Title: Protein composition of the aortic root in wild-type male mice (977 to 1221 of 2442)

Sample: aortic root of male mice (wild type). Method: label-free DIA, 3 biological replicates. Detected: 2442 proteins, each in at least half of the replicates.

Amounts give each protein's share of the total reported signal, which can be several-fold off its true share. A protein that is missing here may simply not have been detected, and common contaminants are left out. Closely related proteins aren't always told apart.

977. Cat  100 ppm
978. Dpp3  100 ppm
979. Pafah1b1  100 ppm
980. Hspa4l  100 ppm
981. Fgf2  100 ppm
982. Cycs  100 ppm
983. Arpc5  100 ppm
984. Epn2  100 ppm
985. Lamp2  100 ppm
986. Eif3l  100 ppm
987. Rab6a  100 ppm
988. Art3  100 ppm
989. Kif5b  100 ppm
990. Dapk3  100 ppm
991. Ap2s1  100 ppm
992. Qdpr  100 ppm
993. Rps20  100 ppm
994. Tmem38a  100 ppm
995. Cad  100 ppm
996. Strn3  100 ppm
997. Cisd1  100 ppm
998. Rab2b  100 ppm
999. Plpbp  100 ppm
1000. Hdlbp  100 ppm
1001. Hsd17b4  100 ppm
1002. Pgd  100 ppm
1003. G3bp1  99 ppm
1004. Ddx3x  99 ppm
1005. Tst  99 ppm
1006. Rock2  99 ppm
1007. Aco1  99 ppm
1008. Sh3bgrl  99 ppm
1009. Sec23ip  99 ppm
1010. Dhrs7  99 ppm
1011. Lman2  98 ppm
1012. Ybx1  98 ppm
1013. Tspo  98 ppm
1014. Uap1l1  98 ppm
1015. Dync1li1  98 ppm
1016. Vps26a  97 ppm
1017. C1qbp  97 ppm
1018. Psmd3  97 ppm
1019. Prpf8  97 ppm
1020. Nars1  97 ppm
1021. Bcat2  97 ppm
1022. Cndp2  97 ppm
1023. Gars1  96 ppm
1024. Fkbp10  96 ppm
1025. Rmdn1  96 ppm
1026. Top2b  96 ppm
1027. Sun1  96 ppm
1028. Smyd1  95 ppm
1029. Msi2  95 ppm
1030. Usp14  95 ppm
1031. Mavs  95 ppm
1032. Plg  95 ppm
1033. Acot2  95 ppm
1034. Pdhx  95 ppm
1035. Copg1  95 ppm
1036. Clybl  95 ppm
1037. Psmd4  95 ppm
1038. Tmem65  95 ppm
1039. Gls  95 ppm
1040. Igkc  95 ppm
1041. Dock7  94 ppm
1042. Hmgb1  94 ppm
1043. Copb2  94 ppm
1044. Ppt1  94 ppm
1045. Vcam1  94 ppm
1046. Agk  94 ppm
1047. Xpnpep1  94 ppm
1048. Eif2s1  94 ppm
1049. Apmap  93 ppm
1050. Ddx5  93 ppm
1051. Plin1  93 ppm
1052. Camk2g  93 ppm
1053. Fkbp9  93 ppm
1054. Uqcrh  93 ppm
1055. Rab35  92 ppm
1056. Ralb  92 ppm
1057. Jup  92 ppm
1058. Nqo1  92 ppm
1059. FAM120A  92 ppm
1060. Kars1  91 ppm
1061. Strap  91 ppm
1062. Ndufa5  91 ppm
1063. Pgam2  91 ppm
1064. Mybphl  91 ppm, seen in 2 of 3
1065. Ctnnd1  91 ppm
1066. Napa  90 ppm
1067. Slc12a4  90 ppm
1068. Septin6  90 ppm
1069. Prxl2a  89 ppm
1070. Apoe  89 ppm
1071. U2af2  89 ppm
1072. Akr1b8  89 ppm
1073. Pgm1  89 ppm
1074. Lonp1  89 ppm
1075. Naxe  89 ppm
1076. Nme3  89 ppm
1077. Dcps  88 ppm
1078. Tars1  88 ppm
1079. Eif4g1  88 ppm
1080. Myot  88 ppm
1081. Tjp1  88 ppm
1082. Psmc4  88 ppm
1083. Ckm  87 ppm
1084. Srsf10  87 ppm
1085. Klc1  87 ppm
1086. Vapb  87 ppm
1087. Sec13  87 ppm
1088. Sord  87 ppm
1089. Gmppb  87 ppm
1090. Ywhah  86 ppm
1091. Eftud2  86 ppm
1092. Pxn  86 ppm
1093. Gstk1  86 ppm
1094. Tpm3  85 ppm
1095. Mapk1  85 ppm
1096. Hbb-b2  85 ppm
1097. Pdk3  85 ppm
1098. Flnb  85 ppm
1099. Ctnna2  85 ppm
1100. Ak2  85 ppm
1101. Pfkl  85 ppm
1102. Cisd2  84 ppm
1103. Colgalt1  84 ppm
1104. Pls1/Pls3  84 ppm
1105. Ptgfrn  84 ppm
1106. Prep  83 ppm
1107. Mccc1  83 ppm
1108. Cyfip1  83 ppm
1109. Hm13  83 ppm
1110. Por  83 ppm
1111. Adk  82 ppm
1112. Myl4  82 ppm
1113. Ndufs6  82 ppm
1114. Wars1  82 ppm
1115. Serbp1  82 ppm
1116. Faf2  82 ppm
1117. Eif4g2  82 ppm
1118. Gpx4  82 ppm
1119. Ccn3  81 ppm
1120. Gyg1  81 ppm
1121. F13a1  81 ppm
1122. Mthfd1l  81 ppm
1123. Atad1  81 ppm
1124. Ddb1  80 ppm
1125. Opa1  80 ppm
1126. Poglut3  80 ppm
1127. Tnks1bp1  80 ppm
1128. Csnk2a1  80 ppm
1129. Ndufb7  80 ppm
1130. Itgb2  79 ppm
1131. Niban2  79 ppm
1132. Tmed9  79 ppm
1133. Cfh  79 ppm
1134. Anp32b  79 ppm
1135. Fgg  79 ppm
1136. Srsf2  79 ppm
1137. Pzp  79 ppm
1138. Capn1  79 ppm
1139. Mrgprf  79 ppm
1140. Serpina3k  79 ppm
1141. Khsrp  79 ppm
1142. Naxd  78 ppm
1143. Ilf3  78 ppm
1144. Kdsr  78 ppm
1145. Npepps  78 ppm
1146. Man2c1  78 ppm
1147. Vps26b  78 ppm
1148. Bckdhb  78 ppm
1149. Mpst  78 ppm
1150. Lamb1  77 ppm
1151. Sf3b3  77 ppm
1152. Clec3b  77 ppm
1153. Srm  77 ppm
1154. Hibch  77 ppm
1155. Mpdu1  77 ppm
1156. Psma1  77 ppm
1157. Ablim1  77 ppm
1158. Abcd3  77 ppm
1159. Psmc2  77 ppm
1160. Twf1  77 ppm
1161. Ruvbl2  77 ppm
1162. Acad10  77 ppm
1163. Cpne2  77 ppm
1164. Fgl2  76 ppm
1165. Pdap1  76 ppm
1166. Lrpap1  76 ppm
1167. Fus  76 ppm
1168. Csnk1a1  76 ppm
1169. Mgll  76 ppm
1170. Ptges2  76 ppm
1171. Mccc2  75 ppm
1172. Ano10  75 ppm
1173. Hsd11b1  75 ppm
1174. Kgd4  75 ppm
1175. Efhd1  75 ppm
1176. Ddah2  75 ppm
1177. Psmd7  74 ppm
1178. C3  74 ppm
1179. Naalad2  74 ppm
1180. Psmb5  74 ppm
1181. Hnrnpul1  74 ppm
1182. Hmgn5  74 ppm
1183. Serpinf1  74 ppm
1184. Fasn  74 ppm
1185. Mug2/Mug1  74 ppm
1186. Hpx  74 ppm
1187. Ano6  73 ppm
1188. Nes  73 ppm
1189. Syne1  73 ppm
1190. Plin3  73 ppm
1191. Ywhab  73 ppm
1192. Acadsb  73 ppm
1193. Lars1  73 ppm
1194. Blvrb  72 ppm
1195. Tubb4a  72 ppm
1196. Mtdh  72 ppm
1197. Palmd  72 ppm
1198. Atp6v1e1  72 ppm
1199. Npnt  72 ppm
1200. Add3  71 ppm
1201. Fam98b  71 ppm
1202. Tmx3  71 ppm
1203. Colec12  71 ppm
1204. Acad9  71 ppm
1205. Fgb  71 ppm
1206. Ahsa1  71 ppm
1207. Tmtc3  71 ppm
1208. Ndufb11  71 ppm
1209. Eif3c  71 ppm
1210. Pdxk  71 ppm
1211. Cst3  71 ppm
1212. Ube2m  70 ppm
1213. Stub1  70 ppm
1214. Ssbp1  70 ppm
1215. Actr1b  70 ppm
1216. Tmx4  70 ppm
1217. Isoc2a  70 ppm
1218. Thy1  70 ppm
1219. Dars1  69 ppm
1220. Ide  69 ppm
1221. Ranbp1  69 ppm